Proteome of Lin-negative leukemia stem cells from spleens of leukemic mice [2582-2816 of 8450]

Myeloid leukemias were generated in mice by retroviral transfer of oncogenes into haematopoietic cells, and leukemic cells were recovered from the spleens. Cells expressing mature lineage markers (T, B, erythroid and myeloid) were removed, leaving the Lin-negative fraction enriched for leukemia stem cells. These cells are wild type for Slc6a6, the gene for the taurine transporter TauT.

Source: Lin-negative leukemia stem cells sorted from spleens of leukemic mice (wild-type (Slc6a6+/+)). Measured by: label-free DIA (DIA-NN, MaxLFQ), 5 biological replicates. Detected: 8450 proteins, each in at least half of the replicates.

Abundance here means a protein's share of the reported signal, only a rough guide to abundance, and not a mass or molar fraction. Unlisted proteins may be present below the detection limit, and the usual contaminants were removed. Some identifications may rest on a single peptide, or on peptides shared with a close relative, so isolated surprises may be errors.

gene,name,amount (ppm)
Slc30a7,Zinc transporter 7,61
Ptcd3,Small ribosomal subunit protein mS39,61
Chmp1a,Charged multivesicular body protein 1a,61
Prodh,"Proline dehydrogenase 1, mitochondrial",61
Ptgs1,Prostaglandin G/H synthase 1,61
Lrrfip2,Leucine-rich repeat flightless-interacting protein 2,61
Krr1,KRR1 small subunit processome component homolog,61
Ctcf,Transcriptional repressor CTCF,61
Pclaf,PCNA-associated factor,61
Sec16a,Protein transport protein Sec16A,61
Pik3r1,Phosphatidylinositol 3-kinase regulatory subunit alpha,61
Irf3,Interferon regulatory factor 3,61
Fkbp2,Peptidyl-prolyl cis-trans isomerase FKBP2,61
Rtf2,Replication termination factor 2,61
Nudcd3,NudC domain-containing protein 3,61
Gse1,Genetic suppressor element 1,61
Pcyt2,Ethanolamine-phosphate cytidylyltransferase,61
Kif11,Kinesin-like protein KIF11,61
Cept1,Choline/ethanolaminephosphotransferase 1,61
Brcc3,Lys-63-specific deubiquitinase BRCC36,61
Seh1l,Nucleoporin SEH1,60
Tal1,T-cell acute lymphocytic leukemia protein 1 homolog,60
Ptgr1,Prostaglandin reductase 1,60
Rnf40,E3 ubiquitin-protein ligase BRE1B,60
Itgb7,Integrin beta-7,60
Edc3,Enhancer of mRNA-decapping protein 3,60
Nsd1,"Histone-lysine N-methyltransferase, H3 lysine-36 specific",60
Eipr1,EARP and GARP complex-interacting protein 1,60
Map4,Microtubule-associated protein 4,60
Ddrgk1,DDRGK domain-containing protein 1,60
Gemin4,Gem (Nuclear organelle) associated protein 4,60
Txndc9,Thioredoxin domain-containing protein 9,60
Akap1,"A-kinase anchor protein 1, mitochondrial",60
Gsk3b,Glycogen synthase kinase-3 beta,60
Ubxn7,UBX domain-containing protein 7,60
Grsf1,G-rich sequence factor 1,60
Ppp2ca,Serine/threonine-protein phosphatase 2A catalytic subunit alpha isoform,60
Papss1,Bifunctional 3'-phosphoadenosine 5'-phosphosulfate synthase 1,60
Ndufb7,NADH dehydrogenase [ubiquinone] 1 beta subcomplex subunit 7,60
Ndrg2,Protein NDRG2,60
Rgs18,Regulator of G-protein signaling 18,60
Dhx38,RNA helicase,60
Emc2,ER membrane protein complex subunit 2,60
Ubxn4,UBX domain-containing protein 4,60
Creld2,Protein disulfide isomerase Creld2,60
Ubfd1,Ubiquitin domain-containing protein UBFD1,60
Cdc16,Cell division cycle protein 16 homolog,60
Trmt61a,tRNA (adenine(58)-N(1))-methyltransferase catalytic subunit TRMT61A,60
Supv3l1,"ATP-dependent RNA helicase SUPV3L1, mitochondrial",60
Sdr39u1,Epimerase family protein SDR39U1,60
Gna13,Guanine nucleotide-binding protein subunit alpha-13,60
Slc25a10,Mitochondrial dicarboxylate carrier,60
Lancl1,Glutathione S-transferase LANCL1,60
Prkaa1,5'-AMP-activated protein kinase catalytic subunit alpha-1,60
Ift140,Intraflagellar transport protein 140 homolog,60
Pde12,"2',5'-phosphodiesterase 12",60
Ddx41,Probable ATP-dependent RNA helicase DDX41,60
Mab21l2,Protein mab-21-like 2,59
Zfc3h1,"Zinc finger, C3H1-type-containing",59
Ccdc88b,Coiled-coil domain-containing protein 88B,59
Rbbp6,E3 ubiquitin-protein ligase RBBP6,59
Polr3f,DNA-directed RNA polymerase III subunit RPC6,59
Xab2,Pre-mRNA-splicing factor SYF1,59
Erbin,Erbin,59
Tamm41,"Phosphatidate cytidylyltransferase, mitochondrial",59
Xrcc1,DNA repair protein XRCC1,59
Cnpy3,Protein canopy homolog 3,59
Psmd9,26S proteasome non-ATPase regulatory subunit 9,59
Impdh1,Inosine-5'-monophosphate dehydrogenase 1,59
Sbno1,Protein strawberry notch homolog 1,59
Bola3,BolA-like protein 3,59
Herc4,Probable E3 ubiquitin-protein ligase HERC4,59
Dhx8,ATP-dependent RNA helicase DHX8,59
Clic4,Chloride intracellular channel protein 4,59
Ap3d1,AP-3 complex subunit delta-1,59
Gpkow,G-patch domain and KOW motifs-containing protein,59
Mrps18c,Small ribosomal subunit protein bS18m,59
Mrpl44,Large ribosomal subunit protein mL44,59
Apool,MICOS complex subunit Mic27,59
Mtmr3,"Phosphatidylinositol-3,5-bisphosphate 3-phosphatase MTMR3",59
Cbfa2t3,Protein CBFA2T3,59
Usp3,Ubiquitin carboxyl-terminal hydrolase 3,59
Rraga,Ras-related GTP-binding protein A,59
Dcakd,Dephospho-CoA kinase domain-containing protein,59
Lars2,"Probable leucine--tRNA ligase, mitochondrial",59
Scyl3,Protein-associating with the carboxyl-terminal domain of ezrin,59
Ltn1,E3 ubiquitin-protein ligase listerin,58
Atp6v1d,V-type proton ATPase subunit D,58
Isy1,Pre-mRNA-splicing factor ISY1 homolog,58
Xrn1,5'-3' exoribonuclease 1,58
Zc3h13,Zinc finger CCCH domain-containing protein 13,58
Npepl1,Probable aminopeptidase NPEPL1,58
Chmp3,Charged multivesicular body protein 3,58
Cox15,Heme A synthase COX15,58
Mrpl1,Large ribosomal subunit protein uL1m,58
Thg1l,Probable tRNA(His) guanylyltransferase,58
Carm1,Histone-arginine methyltransferase CARM1,58
Mpo,Myeloperoxidase,58
Syf2,Pre-mRNA-splicing factor SYF2,58
Rnase6,Ribonuclease K6,58
Mcpt8,Mast cell protease 8,58
Cope,Coatomer subunit epsilon,58
Clptm1,Putative lipid scramblase CLPTM1,58
Trappc3,Trafficking protein particle complex subunit 3,58
Cox7c,"Cytochrome c oxidase subunit 7C, mitochondrial",58
Ankrd13a,Ankyrin repeat domain-containing protein 13A,58
Lage3,EKC/KEOPS complex subunit Lage3,58
Naxd,ATP-dependent (S)-NAD(P)H-hydrate dehydratase,58
Nosip,Nitric oxide synthase-interacting protein,58
Rnaseh2b,Ribonuclease H2 subunit B,58
Rsbn1,Lysine-specific demethylase 9,58
Ctu2,Cytoplasmic tRNA 2-thiolation protein 2,58
Rsl24d1,Probable ribosome biogenesis protein RLP24,58
Unc45a,Protein unc-45 homolog A,58
Champ1,Chromosome alignment-maintaining phosphoprotein 1,58
Sash3,SAM and SH3 domain-containing protein 3,58
Kif15,Kinesin-like protein KIF15,58
Ddx59,Probable ATP-dependent RNA helicase DDX59,58
Mrps28,Small ribosomal subunit protein bS1m,58
Def6,Differentially expressed in FDCP 6,58
Acap2,"Arf-GAP with coiled-coil, ANK repeat and PH domain-containing protein 2",58
Adcy6,Adenylate cyclase type 6,58
Sec62,Translocation protein SEC62,57
Rrm2,Ribonucleoside-diphosphate reductase subunit M2,57
Arfgap2,ADP-ribosylation factor GTPase-activating protein 2,57
Dhx29,ATP-dependent RNA helicase DHX29,57
Itm2b,Integral membrane protein 2B,57
Slc9a8,Sodium/hydrogen exchanger 8,57
Ivd,"Isovaleryl-CoA dehydrogenase, mitochondrial",57
Esco2,N-acetyltransferase ESCO2,57
Dynll1,"Dynein light chain 1, cytoplasmic",57
Gm2a,Ganglioside GM2 activator,57
Mbtd1,MBT domain-containing protein 1,57
Aldh1a2,Retinal dehydrogenase 2,57
Dcaf8,DDB1- and CUL4-associated factor 8,57
Glrx5,"Glutaredoxin-related protein 5, mitochondrial",57
Pgrmc2,Membrane-associated progesterone receptor component 2,57
Prim1,DNA primase small subunit,57
Cmtr1,Cap-specific mRNA (nucleoside-2'-O-)-methyltransferase 1,57
Hgs,Hepatocyte growth factor-regulated tyrosine kinase substrate,57
Polr2c,DNA-directed RNA polymerase II subunit RPB3,57
Dmap1,DNA methyltransferase 1-associated protein 1,57
Ube4b,Ubiquitin conjugation factor E4 B,57
Arhgap6,Rho GTPase-activating protein 6,57
Mmut,"Methylmalonyl-CoA mutase, mitochondrial",57
Trip10,Cdc42-interacting protein 4,57
Pbrm1,Protein polybromo-1,57
Trmt1l,tRNA (guanine(27)-N(2))-dimethyltransferase,57
Poglut2,Protein O-glucosyltransferase 2,57
Klc4,Kinesin light chain 4,57
Tmem165,Putative divalent cation/proton antiporter TMEM165,57
Anapc1,Anaphase-promoting complex subunit 1,57
Riox1,Ribosomal oxygenase 1,57
Colgalt1,Procollagen galactosyltransferase 1,57
Arid1b,AT-rich interactive domain-containing protein 1B,57
Kif2c,Kinesin-like protein KIF2C,57
Abl1,Tyrosine-protein kinase ABL1,56
Map4k1,Mitogen-activated protein kinase kinase kinase kinase 1,56
Ifih1,Interferon-induced helicase C domain-containing protein 1,56
Cdc23,Cell division cycle protein 23 homolog,56
Eif1ad,Probable RNA-binding protein EIF1AD,56
Parp2,Poly [ADP-ribose] polymerase 2,56
Scaf4,SR-related and CTD-associated factor 4,56
Mta3,Metastasis-associated protein MTA3,56
Isg15,Ubiquitin-like protein ISG15,56
Slc29a1,Equilibrative nucleoside transporter 1,56
Pctp,Phosphatidylcholine transfer protein,56
Itpr2,"Inositol 1,4,5-trisphosphate-gated calcium channel ITPR2",56
Ggct,Gamma-glutamylcyclotransferase,56
Arl6ip1,ADP-ribosylation factor-like protein 6-interacting protein 1,56
Mrpl2,Large ribosomal subunit protein uL2m,56
Ankhd1,Ankyrin repeat and KH domain-containing 1,56
Mob2,MOB kinase activator 2,56
Mcu,"Calcium uniporter protein, mitochondrial",56
Arl2,ADP-ribosylation factor-like protein 2,56
Msto1,Protein misato homolog 1,56
Slc25a24,Mitochondrial adenyl nucleotide antiporter SLC25A24,56
Uqcc2,Ubiquinol-cytochrome c reductase complex assembly factor 2,56
Sbf1,Myotubularin-related protein 5,56
Guf1,"Translation factor Guf1, mitochondrial",56
Bcl7b,B-cell CLL/lymphoma 7 protein family member B,56
Mpi,Mannose-6-phosphate isomerase,56
Ints10,Integrator complex subunit 10,56
Sco2,"Protein SCO2 homolog, mitochondrial",56
Mpst,3-mercaptopyruvate sulfurtransferase,56
Rars2,"Probable arginine--tRNA ligase, mitochondrial",56
Gbf1,Golgi-specific brefeldin A-resistance guanine nucleotide exchange factor 1,56
Q8WUR0,Protein C19orf12 homolog,56
Gatm,"Glycine amidinotransferase, mitochondrial",55
Vps33b,Vacuolar protein sorting-associated protein 33B,55
LRWD1,Leucine-rich repeat and WD repeat-containing protein 1,55
Cd55,"Complement decay-accelerating factor, GPI-anchored",55
Septin6,Septin-6,55
Polr1g,DNA-directed RNA polymerase I subunit RPA34,55
Syvn1,E3 ubiquitin-protein ligase synoviolin,55
Prkab1,5'-AMP-activated protein kinase subunit beta-1,55
Sppl2a,Signal peptide peptidase-like 2A,55
Tns1,Tensin-1,55
Dbr1,Lariat debranching enzyme,55
Map3k20,Mitogen-activated protein kinase kinase kinase 20,55
Tjap1,Tight junction-associated protein 1,55
Tap2,Antigen peptide transporter 2,55
Flad1,FAD synthase,55
Foxk1,Forkhead box protein K1,55
Parp9,Protein mono-ADP-ribosyltransferase PARP9,55
Erh,Enhancer of rudimentary homolog,55
Polr2d,DNA-directed RNA polymerase II subunit RPB4,55
Mrps17,Small ribosomal subunit protein uS17m,55
Rnf126,E3 ubiquitin-protein ligase RNF126,55
Dda1,DET1- and DDB1-associated protein 1,55
Ncoa2,Nuclear receptor coactivator 2,55
Ppm1a,Protein phosphatase 1A,55
Utp25,U3 small nucleolar RNA-associated protein 25 homolog,55
Kif4,Chromosome-associated kinesin KIF4,55
Pex3,Peroxisomal biogenesis factor 3,55
Ccdc50,Coiled-coil domain-containing protein 50,55
Mrps12,Small ribosomal subunit protein uS12m,55
Mrpl43,Large ribosomal subunit protein mL43,55
Eif2s3y,"Eukaryotic translation initiation factor 2 subunit 3, Y-linked",55
Lamtor2,Ragulator complex protein LAMTOR2,55
Ramac,RNA guanine-N7 methyltransferase activating subunit,55
Pon3,Serum paraoxonase/lactonase 3,55
Pdcd2,Programmed cell death protein 2,55
Rnaseh2a,Ribonuclease H2 subunit A,55
Shank3,SH3 and multiple ankyrin repeat domains protein 3,55
Rbm34,RNA-binding protein 34,55
Ncf2,Neutrophil cytosol factor 2,55
Sugp1,SURP and G-patch domain-containing protein 1,55
Ifitm2,Interferon-induced transmembrane protein 2,55
Wdr55,WD repeat-containing protein 55,55
Mavs,Mitochondrial antiviral-signaling protein,55
Mccc1,"Methylcrotonoyl-CoA carboxylase subunit alpha, mitochondrial",55
Emc10,ER membrane protein complex subunit 10,55
Nmi,N-myc-interactor,55
Mrpl22,Large ribosomal subunit protein uL22m,55